Title: EXT1 – Exostosin-1, Homo sapiens

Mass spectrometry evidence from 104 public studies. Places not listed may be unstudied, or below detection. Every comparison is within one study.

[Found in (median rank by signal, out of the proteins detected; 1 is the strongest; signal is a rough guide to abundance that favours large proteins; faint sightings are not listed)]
* blood plasma [rank 620 of 1100 (2 studies, 410 to 840)]
* amniotic fluid [rank 870 of 1700 (2 studies, 710 to 1000)]
* surgical drain fluid [rank 870 of 1700 (1 study)]
* decidua [rank 1100 of 1900 (1 study)]
* meninges [rank 1800 of 3100 (1 study)]
* D283 Med cells [rank 3100 of 9600 (1 study)]
* NCI-H660 cells [rank 3500 of 9500 (1 study)]
* carotid atherosclerotic plaque [rank 2600 of 4400 (1 study)]
* thoracic aorta [rank 3400 of 6800 (1 study)]
* aortic valve [rank 2500 of 3800 (1 study)]
* TIG-3 cells [rank 3500 of 6700 (1 study)]
* 1BR3-hTERT cells [rank 3900 of 7400 (1 study)]
* OVCAR-8 cells [rank 3800 of 6600 (1 study)]
* choroid plexus organoids [rank 3700 of 6300 (1 study)]
* osteoblasts [rank 4100 of 7100 (1 study)]
* fibroblasts [rank 4300 of 7600 (1 study)]
* MRC-5 cells [rank 3900 of 5900 (1 study)]
* mesenchymal stem cells [rank 4400 of 6800 (1 study)]
* bone marrow mesenchymal stem cells [rank 4500 of 7100 (1 study)]
* induced hepatocytes [rank 4100 of 5900 (1 study)]
* hepatic stellate cells [rank 4300 of 6400 (1 study)]
* HT-1080 cells [rank 5000 of 8500 (2 studies)]
* osteosarcoma cells [rank 4600 of 7100 (1 study)]
* IMR-90 cells [rank 4800 of 7500 (1 study)]
* proximal tubular epithelial cells [rank 4400 of 6400 (1 study)]
* PEO1 cells [rank 4400 of 6300 (1 study)]
* MDA-MB-231 cells [rank 5400 of 9300 (5 studies, 4000 to 6300)]
* valve interstitial cells [rank 4800 of 7600 (1 study)]
* PC-3 cells [rank 5300 of 9000 (1 study)]
* A549 cells [rank 5000 of 7900 (1 study)]
* hTERT RPE-1 cells [rank 4900 of 7100 (1 study)]
* ARPE-19 cells [rank 5300 of 8300 (1 study)]
* lymphoma cell lines [rank 5600 of 9100 (1 study)]
* KYSE-270 cells [rank 5500 of 8300 (1 study)]
* HEK293T cells [rank 5400 of 7800 (1 study)]
* HepG2 cells [rank 5600 of 8200 (1 study)]
* U2OS cells [rank 5800 of 8700 (1 study)]
* Huh7 cells [rank 6200 of 9500 (2 studies, 4900 to 7600)]
* kidney tubular epithelial cells [rank 6300 of 9200 (1 study)]

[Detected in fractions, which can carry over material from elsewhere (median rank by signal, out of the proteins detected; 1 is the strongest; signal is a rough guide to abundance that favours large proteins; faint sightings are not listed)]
* H1975 cells, culture medium [rank 58 of 640 (1 study)]
* MDA-MB-231 cells, exosomes [rank 73 of 530 (1 study)]
* HBEC3-KT cells, culture medium [rank 90 of 460 (1 study)]
* ASC52telo cells, extracellular vesicles [rank 280 of 3700 (1 study)]
* cerebral organoids, extracellular vesicles [rank 170 of 1300 (1 study)]
* HEK293T cells, culture medium [rank 220 of 1600 (1 study)]
* HBEC34-KT cells, culture medium [rank 420 of 5000 (1 study)]
* adipose-derived stem cells, culture medium [rank 160 of 700 (1 study)]
* MDA-MB-231 cells, culture medium [rank 300 of 2500 (2 studies, 250 to 350)]
* stem cells from human exfoliated deciduous teeth, culture medium [rank 280 of 2100 (1 study)]
* HCC4011 cells, culture medium [rank 200 of 850 (1 study)]
* HCT116 cells, extracellular vesicles [rank 180 of 630 (1 study)]
* mesenchymal stem cells, culture medium [rank 220 of 950 (1 study)]
* colorectal cancer organoids, culture medium [rank 440 of 3700 (1 study)]
* dental pulp stem cells, culture medium [rank 400 of 2300 (1 study)]
* fibroblasts, culture medium [rank 300 of 1300 (1 study)]
* SW480 cells, culture medium [rank 610 of 5100 (1 study)]
* mesenchymal stromal cells, extracellular vesicles [rank 420 of 2200 (1 study)]
* breast fibroblasts, extracellular vesicles [rank 390 of 1900 (1 study)]
* PANC-1 cells, culture medium [rank 330 of 1200 (1 study)]
* HS-5 cells, culture medium [rank 410 of 1900 (1 study)]
* keratinocytes, culture medium [rank 360 of 1400 (2 studies, 240 to 480)]
* MDA-MB-231 cells, extracellular vesicles [rank 390 of 1400 (2 studies, 240 to 540)]
* bone marrow mesenchymal stromal cells, culture medium [rank 500 of 1900 (1 study)]
* HUVEC, culture medium [rank 660 of 3100 (1 study)]
* cancer-associated fibroblasts, culture medium [rank 760 of 4100 (1 study)]
* glioblastoma cells, culture medium [rank 580 of 2400 (1 study)]
* RKO cells, culture medium [rank 590 of 2200 (1 study)]
* LS1034 cells, culture medium [rank 1100 of 5700 (1 study)]
* pancreatic cancer cell lines, culture medium [rank 1100 of 4100 (1 study)]
* lung cancer cell lines, culture medium [rank 1200 of 4100 (1 study)]

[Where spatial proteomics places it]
* Golgi apparatus [U2OS cells]
* golgi apparatus [Flp-In 293 cells]
* endoplasmic reticulum [iNeurons]

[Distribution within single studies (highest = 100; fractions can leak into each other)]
* HCC1954 cells 100, BT-549 cells 63, HCC1937 cells 42, HCC1187 cells 37, down to LCC2 cells 16
* MDA-MB-157 cells 100, SUM149PT cells 89, BT-20 cells 76, HCC1143 cells 65, down to MCF7 cells 31
* HCC2157 cells 100, BT-549 cells 96, MDA-MB-231 cells 77, MDA-MB-453 cells 55, down to SUM185PE cells 47
* CCRF-SB cells 100, SUP-B15 cells 100, MOLT-4 cells 91, Jurkat cells 89, down to REH cells 17
* cancer-associated fibroblasts culture medium 100, pancreatic cancer cell lines culture medium 69, lung cancer cell lines culture medium 59, colorectal cancer cell lines culture medium 45
* NCI-H1437 cells culture medium 100, NCI-H1975 cells culture medium 41, NCI-H23 cells culture medium 3
* fractions of MDA-MB-231 cells: small extracellular vesicles 100, motile vesicles 49, large extracellular vesicles 40, blebbisomes 30

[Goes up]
* IFN-beta deltaS13 10x vs mock — human A549 lung epithelial cells carrying an ISG15-promoter Renilla reporter (AIR cells) — 1.6x (n=3)
* 4 months after COVID-19 vs acute phase — serum from human adults depleted of abundant proteins — 2x (n=16)
* first postoperative day vs before surgery — serum of patients undergoing elective major surgery — 1.9x (n=20)
* active MSC-EV preparations vs platelet lysate EV control — extracellular vesicles from conditioned medium of human bone marrow mesenchymal stromal cells vs extracellular vesicles prepared from unconditioned platelet lysate-supplemented culture medium — 1.7x (n=3)
* microsatellite stable colorectal cancer vs healthy colon — newly synthesized secreted proteins in culture medium of patient-derived colon organoids — 6.8x (n=3)
* differentiated glioma cells vs glioma stem-like cells — conditioned medium of patient-derived human glioblastoma cell lines MGG4, MGG6 and MGG8 — quantified only in differentiated cells (n=3)
* RSL3 vs vehicle (DMSO) — human HT-1080 fibrosarcoma cells — 1.3x (n=3)
* Ngn2-induced neurons (18 days) vs hiPSCs — human hiPSC-derived Ngn2-induced neurons vs human hiPSCs — 4.5x (n=2)
* day 7 of neuronal induction vs undifferentiated iPSCs — human iPSC-derived cells carrying doxycycline-inducible NGN2, cultured feeder-free — 3.6x (n=3)
* day 14 of neuronal induction vs undifferentiated iPSCs — human iPSC-derived cells carrying doxycycline-inducible NGN2, cultured feeder-free — 5.8x (n=3)
* day 60 vs day 5 of maturation, cTnC D65A mutant — human iPSC-derived cardiomyocytes — 3.9x (n=3)
* iPSC-derived endothelial cells (day 21) vs undifferentiated iPSCs — human iPSC-derived endothelial cells vs human induced pluripotent stem cells — 5.7x (n=3)
* day 4 of differentiation vs day 0 iPSCs — human Ff-I01 iPSCs differentiated into hepatocyte-like cells in 2D culture — 2.1x (n=2)
* day 7 of differentiation vs day 0 iPSCs — human Ff-I01 iPSCs differentiated into hepatocyte-like cells in 2D culture — 1.8x (n=3)
* day 9 of differentiation vs day 0 iPSCs — human Ff-I01 iPSCs differentiated into hepatocyte-like cells in 2D culture — 2.1x (n=3)
* day 11 of differentiation vs day 0 iPSCs — human Ff-I01 iPSCs differentiated into hepatocyte-like cells in 2D culture — 3.4x (n=3); this study has 3 more such comparisons
* compound T (48 h) vs DMSO — human LNCaP cells — 2.5x (n=3)
* TGFb1 (20 ng/ml, 5 h) vs untreated, both with control siRNA — conditioned medium of immortalized Duchenne muscular dystrophy human myotubes — 4.4x (n=3)
* TGFb1 (20 ng/ml, 5 h) vs untreated, both with SETDB1 knockdown — conditioned medium of immortalized Duchenne muscular dystrophy human myotubes — 3.8x (n=3)
* long-term zinc treatment vs untreated — human PC-3 prostate cancer cells — quantified only in PC-3 zinc (n=3)
* compound T (48 h) vs DMSO — human PC3 cells — 1.5x (n=3)
* IL-1β priming vs unprimed — conditioned medium of placenta-derived mesenchymal stromal cells from human donors — 1.7x (n=3)
* reconditioning with whole blood vs decellularized — tissue-engineered human veins — 2.2x (n=15)

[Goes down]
* about 26 weeks vs about 20 weeks of gestation — albumin-depleted amniotic fluid from pregnant women — 1.3x (n=7)
* about 31-33 weeks vs about 20 weeks of gestation — albumin-depleted amniotic fluid from pregnant women — 1.6x (n=7)
* term vs second trimester gestation — extracellular vesicles isolated from human amniotic fluid — 6x (n=6)
* HIV-1 and SARS-CoV-2 co-infection vs mock — primary human brain astrocytes cultured from healthy cortical tissue — 1.3x (n=3)
* COVID-19 patients vs healthy controls — high-abundance-protein-depleted serum from adult humans — 1.3x (n=7)
* CHIR99021 plus IFN-gamma vs untreated — concentrated conditioned medium of human bone marrow-derived multipotent stromal cells cultured in serum-free medium — 1.5x (n=4)
* 3D bioreactor vs 2D plate culture, supermeres — conditioned medium of human DiFi colorectal cancer cells — 5.7x (n=3)
* Inflachromene (5 days) vs untreated — proliferative early-passage human IMR90 lung fibroblasts — 1.9x (n=3)
* day 1 vs day 0 of neuronal differentiation — H9 human embryonic stem cells differentiating into induced neurons by NGN2 induction — 1.3x (n=2)
* day 2 vs day 0 of neuronal differentiation — H9 human embryonic stem cells differentiating into induced neurons by NGN2 induction — 1.5x (n=2)
* day 4 vs day 0 of neuronal differentiation — H9 human embryonic stem cells differentiating into induced neurons by NGN2 induction — 1.3x (n=2)
* palbociclib (7 days) vs DMSO — serum-free culture medium of human MDA-MB-231 breast cancer cells — 1.3x (n=3)
* 5 uM brequinar (24 h) vs DMSO — human PaTu-8902 pancreatic cancer cells — 1.3x (n=3)
* 5 uM brequinar (7 days) vs DMSO — human PaTu-8902 pancreatic cancer cells — 1.7x (n=3)
* 5 uM brequinar (24 h) vs DMSO — human PaTu-8988T pancreatic cancer cells — 2.2x (n=3)
* hypoxia (1% O2, 24 h) vs normoxia (20% O2, 24 h) — primary proximal tubular epithelial cells cultured from human kidney — 1.3x (n=3)
* day 8 vs day 0 of neuronal induction, 2D culture — human ReNcell neural stem cells differentiated into neurons — 1.3x (n=2)
* postoperative leakage vs no leakage, day 1 after surgery — postoperative abdominal drain fluid from patients after pancreatic surgery — 1.5x (n=14)
* H2O2 (60 min) vs untreated — chromatin fraction of human U2OS cells — 4.4x (n=4)

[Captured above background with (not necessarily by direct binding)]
* His6-Max pull-down vs His6-GFP control pull-down — His6-tagged bait pull-downs on m-IMAC columns from human MCF-7 cell lysate — 3.9x (n=3, technical repeats)
* Ac4GalNAz-labelled pull-down vs vehicle (DMSO) pull-down — streptavidin pull-downs of newly synthesized extracellular matrix proteins from human NCI-H358 lung carcinoma cells grown in decellularized rat lung scaffolds — quantified only in scaffold Ac4GalNAz (n=3)

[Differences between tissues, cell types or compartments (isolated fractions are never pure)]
* late vs early endosomes, infected without amphotericin B — Homo sapiens A549 cells — 2.5x lower (n=3)
* exomeres vs extracellular vesicle pellet, 2D culture — conditioned medium of human DiFi colorectal cancer cells — 14x higher (n=3)
* supermeres vs extracellular vesicle pellet, 2D culture — conditioned medium of human DiFi colorectal cancer cells — 13x higher (n=3)
* exomeres vs extracellular vesicle pellet, 3D culture — conditioned medium of human DiFi colorectal cancer cells — quantified only in Exomere 3D (n=3)
* nuclear vs cytoplasmic fraction, mock-infected — Homo sapiens foreskin fibroblasts — 1.9x higher (n=3)
* MoVes vs small EVs — extracellular vesicles from human MDA-MB-231 breast cancer cells — 2x lower (n=3)